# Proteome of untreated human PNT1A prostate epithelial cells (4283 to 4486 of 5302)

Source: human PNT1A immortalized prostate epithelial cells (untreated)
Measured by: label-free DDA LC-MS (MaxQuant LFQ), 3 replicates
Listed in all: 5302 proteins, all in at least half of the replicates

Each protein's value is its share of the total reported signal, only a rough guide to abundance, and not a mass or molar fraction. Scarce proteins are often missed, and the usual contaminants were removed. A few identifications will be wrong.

CKAP2L (Cytoskeleton-associated protein 2-like) [Q8IYA6]: 6.5 ppm; DROSHA (Ribonuclease 3) [Q9NRR4]: 6.5 ppm; BET1L (BET1-like protein) [Q9NYM9]: 6.5 ppm; FAM107B (Protein FAM107B) [Q9H098]: 6.5 ppm; FN3K (Fructosamine-3-kinase) [Q9H479]: 6.5 ppm; SUGP1 (SURP and G-patch domain-containing protein 1) [Q8IWZ8]: 6.5 ppm; CD14 (Monocyte differentiation antigen CD14) [P08571]: 6.5 ppm; MRM3 (rRNA methyltransferase 3, mitochondrial) [Q9HC36]: 6.5 ppm; ECD (Protein ecdysoneless homolog) [O95905]: 6.5 ppm; SPC25 (Kinetochore protein Spc25) [Q9HBM1]: 6.5 ppm; TRIM11 (E3 ubiquitin-protein ligase TRIM11) [Q96F44]: 6.5 ppm; USP19 (Ubiquitin carboxyl-terminal hydrolase 19) [O94966]: 6.4 ppm; NAGA (Alpha-N-acetylgalactosaminidase) [P17050]: 6.4 ppm; NISCH (Nischarin) [Q9Y2I1]: 6.4 ppm; RRP36/ING2 (Ribosomal RNA processing protein 36 homolog) [Q96EU6]: 6.4 ppm; LRCH3 (DISP complex protein LRCH3) [Q96II8]: 6.4 ppm; PIH1D1 (PIH1 domain-containing protein 1) [Q9NWS0]: 6.4 ppm; PEX1 (Peroxisomal ATPase PEX1) [O43933]: 6.4 ppm; PAH (Phenylalanine-4-hydroxylase) [P00439]: 6.4 ppm; IMPACT (Protein IMPACT) [Q9P2X3]: 6.4 ppm; C3 (Complement C3) [P01024]: 6.4 ppm.
FADS1 (Acyl-CoA (8-3)-desaturase) [O60427]: 6.3 ppm; FUNDC2 (FUN14 domain-containing protein 2) [Q9BWH2]: 6.3 ppm; MTMR1 (Phosphatidylinositol-3-phosphate phosphatase MTMR1) [Q13613]: 6.3 ppm; FLVCR1 (Choline/ethanolamine transporter FLVCR1) [Q9Y5Y0]: 6.3 ppm; ADA (Adenosine deaminase) [P00813]: 6.3 ppm; PTPRA (Receptor-type tyrosine-protein phosphatase alpha) [P18433]: 6.3 ppm; IRF9 (Interferon regulatory factor 9) [Q00978]: 6.3 ppm; OSBPL2 (Oxysterol-binding protein-related protein 2) [Q9H1P3]: 6.3 ppm; SENP3 (Sentrin-specific protease 3) [Q9H4L4]: 6.3 ppm; ENDOD1 (Endonuclease domain-containing 1 protein) [O94919]: 6.3 ppm; TEX264 (Testis-expressed protein 264) [Q9Y6I9]: 6.3 ppm; AGPAT1 (1-acyl-sn-glycerol-3-phosphate acyltransferase alpha) [Q99943]: 6.3 ppm; RABGGTB (Geranylgeranyl transferase type-2 subunit beta) [P53611]: 6.3 ppm; SHPK (Sedoheptulokinase) [Q9UHJ6]: 6.3 ppm; TTC27 (Tetratricopeptide repeat protein 27) [Q6P3X3]: 6.3 ppm; TRAPPC6B (Trafficking protein particle complex subunit 6B) [Q86SZ2]: 6.3 ppm; MAPK9 (Mitogen-activated protein kinase 9) [P45984]: 6.3 ppm; VMA22 (Vacuolar ATPase assembly protein VMA22) [Q96NT0]: 6.3 ppm; NUBP1 (Cytosolic Fe-S cluster assembly factor NUBP1) [P53384]: 6.3 ppm; RAB24 (Ras-related protein Rab-24) [Q969Q5]: 6.3 ppm; GRPEL2 (GrpE protein homolog 2, mitochondrial) [Q8TAA5]: 6.2 ppm.
MED27 (Mediator of RNA polymerase II transcription subunit 27) [Q6P2C8]: 6.2 ppm; FADD (FAS-associated death domain protein) [Q13158]: 6.2 ppm; GOLGA4 (Golgin subfamily A member 4) [Q13439]: 6.2 ppm; MVB12A (Multivesicular body subunit 12A) [Q96EY5]: 6.2 ppm; LIMD1 (LIM domain-containing protein 1) [Q9UGP4]: 6.2 ppm; RAB4B (Ras-related protein Rab-4B) [P61018]: 6.2 ppm; GTF2H1 (General transcription factor IIH subunit 1) [P32780]: 6.2 ppm; BTN3A2 (Butyrophilin subfamily 3 member A2) [P78410]: 6.2 ppm; SYDE1 (Rho GTPase-activating protein SYDE1) [Q6ZW31]: 6.2 ppm; GNPDA2 (Glucosamine-6-phosphate deaminase 2) [Q8TDQ7]: 6.2 ppm; PTPN9 (Tyrosine-protein phosphatase non-receptor type 9) [P43378]: 6.2 ppm; URGCP (Up-regulator of cell proliferation) [Q8TCY9]: 6.2 ppm; SPAST (Spastin) [Q9UBP0]: 6.2 ppm; PRKCA (Protein kinase C alpha type) [P17252]: 6.2 ppm; EPHX2 (Bifunctional epoxide hydrolase 2) [P34913]: 6.2 ppm; DERPC (Decreased expression in renal and prostate cancer protein) [P0CG12]: 6.2 ppm; CYP20A1 (Cytochrome P450 20A1) [Q6UW02]: 6.1 ppm; EPG5 (Ectopic P granules protein 5 homolog) [Q9HCE0]: 6.1 ppm; SSU72 (RNA polymerase II subunit A C-terminal domain phosphatase SSU72) [Q9NP77]: 6.1 ppm; PCYT2 (Ethanolamine-phosphate cytidylyltransferase) [Q99447]: 6.1 ppm; GTPBP3 (5-taurinomethyluridine-[tRNA] synthase subunit GTPB3, mitochondrial) [Q969Y2]: 6.1 ppm.
CORO1A (Coronin-1A) [P31146]: 6.1 ppm; NSMCE1 (Non-structural maintenance of chromosomes element 1 homolog) [Q8WV22]: 6.1 ppm; CARMIL1 (F-actin-uncapping protein LRRC16A) [Q5VZK9]: 6.1 ppm; KIF21A (Kinesin-like protein KIF21A) [Q7Z4S6]: 6.1 ppm; PEX14 (Peroxisomal membrane protein PEX14) [O75381]: 6.1 ppm; COQ3 (Ubiquinone biosynthesis O-methyltransferase, mitochondrial) [Q9NZJ6]: 6.1 ppm; PDZD11 (PDZ domain-containing protein 11) [Q5EBL8]: 6.1 ppm; FAR1 (Fatty acyl-CoA reductase 1) [Q8WVX9]: 6.1 ppm; STC2 (Stanniocalcin-2) [O76061]: 6.1 ppm; AGAP3 (Arf-GAP with GTPase, ANK repeat and PH domain-containing protein 3) [Q96P47]: 6.1 ppm; RECQL4 (ATP-dependent DNA helicase Q4) [O94761]: 6.1 ppm; A0A1B0GWI6: 6.1 ppm; FBXO38 (F-box only protein 38) [Q6PIJ6]: 6.1 ppm; PIK3C3 (Phosphatidylinositol 3-kinase catalytic subunit type 3) [Q8NEB9]: 6.1 ppm; SELENOT (Thioredoxin reductase-like selenoprotein T) [P62341]: 6.1 ppm; AP3M2 (AP-3 complex subunit mu-2) [P53677]: 6.1 ppm; LAPTM4A (Lysosomal-associated transmembrane protein 4A) [Q15012]: 6.1 ppm; SULT1A4/SULT1A3 (Sulfotransferase 1A4) [P0DMN0]: 6.1 ppm; DHX37 (Probable ATP-dependent RNA helicase DHX37) [Q8IY37]: 6 ppm; PTPN12 (Tyrosine-protein phosphatase non-receptor type 12) [Q05209]: 6 ppm; TAOK2 (Serine/threonine-protein kinase TAO2) [Q9UL54]: 6 ppm.
WDR76 (WD repeat-containing protein 76) [Q9H967]: 6 ppm; RNF170 (E3 ubiquitin-protein ligase RNF170) [Q96K19]: 6 ppm; ERBB2 (Receptor tyrosine-protein kinase erbB-2) [P04626]: 6 ppm; RBM6 (RNA-binding protein 6) [P78332]: 6 ppm; RBMS1 (RNA-binding motif, single-stranded-interacting protein 1) [P29558]: 6 ppm; RAPGEF6 (Rap guanine nucleotide exchange factor 6) [Q8TEU7]: 6 ppm; GNPAT (Dihydroxyacetone phosphate acyltransferase) [O15228]: 6 ppm; VEZT (Vezatin) [Q9HBM0]: 6 ppm; GPRC5C (G-protein coupled receptor family C group 5 member C) [Q9NQ84]: 6 ppm; FABP5 (Fatty acid-binding protein 5) [Q01469]: 5.9 ppm; CDC42BPA (Serine/threonine-protein kinase MRCK alpha) [Q5VT25]: 5.9 ppm; POGLUT2 (Protein O-glucosyltransferase 2) [Q6UW63]: 5.9 ppm; TOP3B (DNA topoisomerase 3-beta-1) [O95985]: 5.9 ppm; ZNF384 (Zinc finger protein 384) [Q8TF68]: 5.9 ppm; TAMM41 (Phosphatidate cytidylyltransferase, mitochondrial) [Q96BW9]: 5.9 ppm; KNOP1 (Lysine-rich nucleolar protein 1) [Q1ED39]: 5.9 ppm; PPP1R14B (Protein phosphatase 1 regulatory subunit 14B) [Q96C90]: 5.9 ppm; RHPN2 (Rhophilin-2) [Q8IUC4]: 5.9 ppm; FOSL2 (Fos-related antigen 2) [P15408]: 5.9 ppm; HELZ2 (3'-5' exoribonuclease HELZ2) [Q9BYK8]: 5.9 ppm; SERINC1 (Serine incorporator 1) [Q9NRX5]: 5.9 ppm.
OPLAH (5-oxoprolinase) [O14841]: 5.9 ppm; PWWP2A (PWWP domain-containing protein 2A) [Q96N64]: 5.8 ppm; TIMM17B (Mitochondrial import inner membrane translocase subunit Tim17-B) [O60830]: 5.8 ppm; MED31 (Mediator of RNA polymerase II transcription subunit 31) [Q9Y3C7]: 5.8 ppm; USP4 (Ubiquitin carboxyl-terminal hydrolase 4) [Q13107]: 5.8 ppm; SLC30A9 (Proton-coupled zinc antiporter SLC30A9, mitochondrial) [Q6PML9]: 5.8 ppm; DDX60 (Probable ATP-dependent RNA helicase DDX60) [Q8IY21]: 5.8 ppm; CCDC71L (Coiled-coil domain-containing protein 71L) [Q8N9Z2]: 5.8 ppm; FBXO3 (F-box only protein 3) [Q9UK99]: 5.8 ppm; BMP2K (BMP-2-inducible protein kinase) [Q9NSY1]: 5.8 ppm; HIGD1A/HIGD1C (HIG1 domain family member 1A, mitochondrial) [Q9Y241]: 5.8 ppm; APOBEC3D (DNA dC->dU-editing enzyme APOBEC-3D) [Q96AK3]: 5.8 ppm; SLC1A4 (Neutral amino acid transporter A) [P43007]: 5.8 ppm; MRPL32 (Large ribosomal subunit protein bL32m) [Q9BYC8]: 5.8 ppm; PGGT1B (Geranylgeranyl transferase type-1 subunit beta) [P53609]: 5.7 ppm; TRMT10A (tRNA methyltransferase 10 homolog A) [Q8TBZ6]: 5.7 ppm; GTSE1 (G2 and S phase-expressed protein 1) [Q9NYZ3]: 5.7 ppm; ATP1A3 (Sodium/potassium-transporting ATPase subunit alpha-3) [P13637]: 5.7 ppm; TRAPPC4 (Trafficking protein particle complex subunit 4) [Q9Y296]: 5.7 ppm; EPB41 (Protein 4.1) [P11171]: 5.7 ppm; BPGM (Bisphosphoglycerate mutase) [P07738]: 5.7 ppm.
ADAM15 (Disintegrin and metalloproteinase domain-containing protein 15) [Q13444]: 5.7 ppm; ADO (2-aminoethanethiol dioxygenase) [Q96SZ5]: 5.7 ppm; MTUS1 (Microtubule-associated tumor suppressor 1) [Q9ULD2]: 5.7 ppm; PIP4K2A (Phosphatidylinositol 5-phosphate 4-kinase type-2 alpha) [P48426]: 5.7 ppm; RBP1 (Retinol-binding protein 1) [P09455]: 5.7 ppm; ARHGEF11 (Rho guanine nucleotide exchange factor 11) [O15085]: 5.7 ppm; LRSAM1 (E3 ubiquitin-protein ligase LRSAM1) [Q6UWE0]: 5.7 ppm; ERCC3 (General transcription and DNA repair factor IIH helicase/translocase subunit XPB) [P19447]: 5.7 ppm; RAD18 (E3 ubiquitin-protein ligase RAD18) [Q9NS91]: 5.7 ppm; TFB1M (Dimethyladenosine transferase 1, mitochondrial) [Q8WVM0]: 5.7 ppm; CDKAL1 (Threonylcarbamoyladenosine tRNA methylthiotransferase) [Q5VV42]: 5.7 ppm; UGCG (Ceramide glucosyltransferase) [Q16739]: 5.7 ppm; COX7A2L (Cytochrome c oxidase subunit 7A2-like, mitochondrial) [O14548]: 5.7 ppm; STARD3NL (STARD3 N-terminal-like protein) [O95772]: 5.7 ppm; PAK1IP1 (p21-activated protein kinase-interacting protein 1) [Q9NWT1]: 5.7 ppm; SCRN3 (Secernin-3) [Q0VDG4]: 5.7 ppm; RAB36 (Ras-related protein Rab-36) [O95755]: 5.6 ppm; SRR (Serine racemase) [Q9GZT4]: 5.6 ppm; SYNGR1 (Synaptogyrin-1) [O43759]: 5.6 ppm; GMDS (GDP-mannose 4,6 dehydratase) [O60547]: 5.6 ppm; CD81 (CD81 antigen) [P60033]: 5.6 ppm.
MTR (Methionine synthase) [Q99707]: 5.6 ppm; CNTRL (Centriolin) [Q7Z7A1]: 5.6 ppm; PLPP1 (Phospholipid phosphatase 1) [O14494]: 5.6 ppm; MAFF (Transcription factor MafF) [Q9ULX9]: 5.6 ppm; FARS2 (Phenylalanine--tRNA ligase, mitochondrial) [O95363]: 5.6 ppm; HFM1 (Probable ATP-dependent DNA helicase HFM1) [A2PYH4]: 5.6 ppm; KCTD5 (BTB/POZ domain-containing protein KCTD5) [Q9NXV2]: 5.6 ppm; RPGRIP1 (X-linked retinitis pigmentosa GTPase regulator-interacting protein 1) [Q96KN7]: 5.6 ppm; WASHC3 (WASH complex subunit 3) [Q9Y3C0]: 5.6 ppm; MNAT1 (CDK-activating kinase assembly factor MAT1) [P51948]: 5.6 ppm; SCFD2 (Sec1 family domain-containing protein 2) [Q8WU76]: 5.6 ppm; UQCRH (Cytochrome b-c1 complex subunit 6, mitochondrial) [P07919]: 5.6 ppm; AK6 (Adenylate kinase isoenzyme 6) [Q9Y3D8]: 5.6 ppm; ZC2HC1A (Zinc finger C2HC domain-containing protein 1A) [Q96GY0]: 5.5 ppm; SLC7A6 (Y+L amino acid transporter 2) [Q92536]: 5.5 ppm; COQ7 (NADPH-dependent 3-demethoxyubiquinone 3-hydroxylase, mitochondrial) [Q99807]: 5.5 ppm; HIF1AN (Hypoxia-inducible factor 1-alpha inhibitor) [Q9NWT6]: 5.5 ppm; TSSC4 (U5 small nuclear ribonucleoprotein TSSC4) [Q9Y5U2]: 5.5 ppm; GEMIN6 (Gem-associated protein 6) [Q8WXD5]: 5.5 ppm; PIK3R2 (Phosphatidylinositol 3-kinase regulatory subunit beta) [O00459]: 5.5 ppm; PSME3IP1 (PSME3-interacting protein) [Q9GZU8]: 5.5 ppm.
VARS2 (Valine--tRNA ligase, mitochondrial) [Q5ST30]: 5.5 ppm; CUSTOS (Protein CUSTOS) [Q96C57]: 5.5 ppm; DDX55 (ATP-dependent RNA helicase DDX55) [Q8NHQ9]: 5.5 ppm; SMC6 (Structural maintenance of chromosomes protein 6) [Q96SB8]: 5.5 ppm; USP3 (Ubiquitin carboxyl-terminal hydrolase 3) [Q9Y6I4]: 5.5 ppm; UNC13B (Protein unc-13 homolog B) [O14795]: 5.5 ppm; KDELR1/KDELR2 (ER lumen protein-retaining receptor 1) [P24390]: 5.5 ppm; ATG2B (Autophagy-related protein 2 homolog B) [Q96BY7]: 5.5 ppm; DHRS13 (Dehydrogenase/reductase SDR family member 13) [Q6UX07]: 5.5 ppm; BAZ1A (Bromodomain adjacent to zinc finger domain protein 1A) [Q9NRL2]: 5.5 ppm; RDH10 (Retinol dehydrogenase 10) [Q8IZV5]: 5.5 ppm; ARPIN (Arpin) [Q7Z6K5]: 5.4 ppm; LPCAT2 (Lysophosphatidylcholine acyltransferase 2) [Q7L5N7]: 5.4 ppm; MMAA (Methylmalonic aciduria type A protein, mitochondrial) [Q8IVH4]: 5.4 ppm; C11orf54 (Ester hydrolase C11orf54) [Q9H0W9]: 5.4 ppm; MAPKAPK3 (MAP kinase-activated protein kinase 3) [Q16644]: 5.4 ppm; COMMD6 (COMM domain-containing protein 6) [Q7Z4G1]: 5.4 ppm; DDX28 (Probable ATP-dependent RNA helicase DDX28) [Q9NUL7]: 5.4 ppm; LRRC58 (Leucine-rich repeat-containing protein 58) [Q96CX6]: 5.4 ppm; FCHO2 (F-BAR domain only protein 2) [Q0JRZ9]: 5.4 ppm; PHACTR4 (Phosphatase and actin regulator 4) [Q8IZ21]: 5.4 ppm.
ELAVL2/ELAVL4 (ELAV-like protein 2) [Q12926]: 5.4 ppm; CTCF (Transcriptional repressor CTCF) [P49711]: 5.4 ppm; NUDT2 (Bis(5'-nucleosyl)-tetraphosphatase [asymmetrical]) [P50583]: 5.4 ppm; SSH3 (Protein phosphatase Slingshot homolog 3) [Q8TE77]: 5.4 ppm; SELENOH (Selenoprotein H) [Q8IZQ5]: 5.4 ppm; GLIPR2 (Golgi-associated plant pathogenesis-related protein 1) [Q9H4G4]: 5.3 ppm; DHX8 (ATP-dependent RNA helicase DHX8) [Q14562]: 5.3 ppm; CHEK1 (Serine/threonine-protein kinase Chk1) [O14757]: 5.3 ppm; RWDD4 (RWD domain-containing protein 4) [Q6NW29]: 5.3 ppm; FOXL2 (Forkhead box protein L2) [P58012]: 5.3 ppm; VPS13A (Intermembrane lipid transfer protein VPS13A) [Q96RL7]: 5.3 ppm; SH3PXD2A (SH3 and PX domain-containing protein 2A) [Q5TCZ1]: 5.3 ppm; ECSIT (Evolutionarily conserved signaling intermediate in Toll pathway, mitochondrial) [Q9BQ95]: 5.3 ppm; MICU2 (Calcium uptake protein 2, mitochondrial) [Q8IYU8]: 5.3 ppm; PDCL (Phosducin-like protein) [Q13371]: 5.3 ppm.